# NADH dehydrogenase [ubiquinone] 1 alpha subcomplex subunit 10, mitochondrial (Ndufa10), Rattus norvegicus

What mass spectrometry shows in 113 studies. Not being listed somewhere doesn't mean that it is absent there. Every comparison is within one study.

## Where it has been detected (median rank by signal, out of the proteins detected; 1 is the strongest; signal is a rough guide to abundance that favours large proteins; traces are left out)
left ventricle; rank 120 of 5400 (1 study)
heart ventricle; rank 87 of 2100 (1 study)
heart left ventricle; rank 150 of 3000 (6 studies, 68 to 170)
right ventricle; rank 160 of 3200 (2 studies, 110 to 200)
heart; rank 130 of 2100 (14 studies, middle half 120 to 160)
kidney tubules; rank 260 of 5900 (1 study)
left atrium; rank 310 of 5600 (1 study)
right atrium; rank 320 of 5700 (1 study)
lateral septum; rank 270 of 3800 (1 study)
atrial cardiomyocytes; rank 300 of 4400 (1 study)
cerebellar white matter; rank 320 of 4900 (1 study)
plantaris muscle; rank 150 of 1100 (1 study)
muscle; rank 180 of 1400 (1 study)
visual cortex; rank 220 of 1900 (1 study)
cerebellum molecular layer; rank 350 of 5100 (1 study)
spinal dorsal horn; rank 200 of 1700 (1 study)
brain; rank 300 of 3200 (9 studies, middle half 250 to 320)
cochlea; rank 240 of 2000 (1 study)
cardiomyocytes; rank 330 of 3500 (4 studies, 170 to 520)
nucleus accumbens; rank 440 of 5900 (2 studies, 380 to 500)
gastrocnemius muscle; rank 120 of 400 (1 study)
glomerulus; rank 470 of 6200 (1 study)
neocortex; rank 350 of 3300 (1 study)
hippocampus; rank 430 of 4400 (9 studies, middle half 280 to 480)
frontal cortex; rank 490 of 5800 (2 studies, 270 to 700)
neurointermediate lobe of pituitary; rank 560 of 7400 (2 studies, 510 to 600)
tibialis anterior muscle; rank 180 of 640 (1 study)
medial amygdala; rank 470 of 4500 (1 study)
skeletal muscle; rank 360 of 2600 (2 studies, 190 to 540)
kidney; rank 500 of 4000 (6 studies, 280 to 3400)
spinal cord; rank 610 of 5500 (4 studies, 400 to 840)
submandibular gland; rank 660 of 4700 (1 study)
primitive heart tube; rank 840 of 7100 (1 study)
INS-1E cells; rank 830 of 6300 (2 studies, 640 to 1000)
medial prefrontal cortex; rank 750 of 4500 (1 study)
cardiac fibroblasts; rank 600 of 2800 (1 study)
INS-1 cells; rank 850 of 5000 (1 study)
cortical neurons; rank 690 of 3300 (2 studies, 680 to 700)
liver; rank 630 of 2800 (13 studies, middle half 570 to 730)
trigeminal ganglion; rank 830 of 4800 (1 study)
colon; rank 550 of 1800 (1 study)
primary hepatocytes; rank 600 of 2200 (1 study)
ovary; rank 640 of 2400 (1 study)
cultured neuronal cells; rank 1100 of 6300 (1 study)
cerebral cortex; rank 890 of 3900 (1 study)
heart primordium; rank 1300 of 7200 (1 study)
cardiomyocyte-neuron co-culture; rank 780 of 2500 (1 study)
testis; rank 910 of 3000 (4 studies, 880 to 1900)
spermatocytes; rank 1100 of 4300 (1 study)
bone marrow mesenchymal stromal cells; rank 1500 of 7300 (1 study)
R28 cells; rank 1200 of 4200 (1 study)
RCS cells; rank 1100 of 3400 (1 study)
Sertoli cells; rank 1300 of 4400 (1 study)
spermatids; rank 1300 of 4200 (1 study)
NR8383 cells; rank 1500 of 6000 (1 study)
INS-1 832/13 cells; rank 1200 of 3200 (1 study)
spleen; rank 1200 of 2600 (1 study)
lung; rank 1600 of 5100 (3 studies, 1200 to 2100)
astrocytes; rank 1500 of 3700 (1 study)
PC12 cells; rank 1700 of 3600 (1 study)
thymus; rank 2300 of 3800 (1 study)

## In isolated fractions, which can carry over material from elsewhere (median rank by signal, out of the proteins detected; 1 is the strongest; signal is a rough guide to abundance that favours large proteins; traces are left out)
INS-1E cells, nucleus; rank 130 of 9300 (1 study)
right ventricle, mitochondria; rank 79 of 2500 (1 study)
frontal cortex, synaptosomes; rank 150 of 6700 (1 study)
heart, mitochondria; rank 67 of 790 (1 study)
hippocampus, synaptosomes; rank 110 of 2100 (1 study)
kidney, mitochondria; rank 72 of 810 (1 study)
prefrontal cortex, synaptosomes; rank 190 of 1800 (1 study)
striatum, membranes; rank 230 of 2400 (1 study)
INS-1E cells, membranes; rank 520 of 9300 (1 study)
hippocampus, synaptoneurosomes; rank 330 of 3800 (1 study)
L6 myoblasts, membranes; rank 450 of 6200 (1 study)
cultured neurons, membranes; rank 280 of 2300 (1 study)
prefrontal cortex, cytosol; rank 250 of 1200 (2 studies, 250 to 260)
cardiomyocytes, membranes and myofilaments; rank 300 of 1500 (1 study)
spermatids, manchette; rank 360 of 1700 (1 study)
outer renal cortex, depleted of abundant proteins; rank 430 of 1500 (1 study)
liver, microsomes; rank 1200 of 5400 (1 study)

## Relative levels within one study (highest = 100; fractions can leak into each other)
left ventricle 100, right ventricle 65, left atrium 28, right atrium 24
heart 100, skeletal muscle 40, brain 26, kidney 23, down to lung 2
kidney 100, skeletal muscle 87, testis 19, lung 16
brain 100, kidney 97, liver 50, testis 33
tumor cell spheroids 100, microvascular fragment spheroids 53, angiotumoroids 23
fractions of INS-1E cells: nucleus 100, membranes 17, whole 12

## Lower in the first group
angiotumoroid (tumor cells plus microvascular fragments) vs tumor cell spheroid, in angiotumoroids of primary rat breast tumor cells co-cultured with adipose-derived microvascular fragments in low-attachment culture vs spheroids of primary rat breast tumor cells grown in low-attachment culture: 4.4x (n=4)
angiotumoroid (tumor cells plus microvascular fragments) vs microvascular fragment spheroid, in angiotumoroids of primary rat breast tumor cells co-cultured with adipose-derived microvascular fragments in low-attachment culture vs spheroids of rat adipose-derived microvascular fragments grown in low-attachment culture: 2.3x (n=4)
Tbx18 transduction vs GFP transduction, in neonatal rat ventricular myocytes in culture: 1.4x (n=5)

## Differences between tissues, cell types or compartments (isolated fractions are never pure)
brain vs liver, in Rattus norvegicus: 2.1x higher (n=3)
cardiac fibroblasts vs cardiomyocytes, in Rattus norvegicus: 2.4x lower (n=3)
nucleus vs total lysate, in Rattus norvegicus INS-1E cells: 8.1x higher (n=3)
kidney vs lung, in Rattus norvegicus: 12x higher (n=8, technical repeats)
kidney vs liver, in Rattus norvegicus: 1.9x higher (n=3)
tubules vs glomeruli, after ex vivo perifusion, in Rattus norvegicus: 2.5x higher (n=3)
left atrium vs left ventricle, in heart tissue of rats: 3.6x lower (n=3)
liver vs brain, in Rattus norvegicus: 2.7x lower (n=8, technical repeats)
lung vs kidney, in Rattus norvegicus: 6.7x lower (n=4)
skeletal muscle vs liver, both fresh frozen, in Rattus norvegicus: 5.6x higher (n=4)
right atrium vs right ventricle, in heart tissue of rats: 2.6x lower (n=3)
skeletal muscle vs heart, in Rattus norvegicus: 2.1x lower (n=8, technical repeats)
testis vs liver, both fresh frozen, in Rattus norvegicus: 1.7x lower (n=4)
testis vs kidney, in Rattus norvegicus: 5x lower (n=4)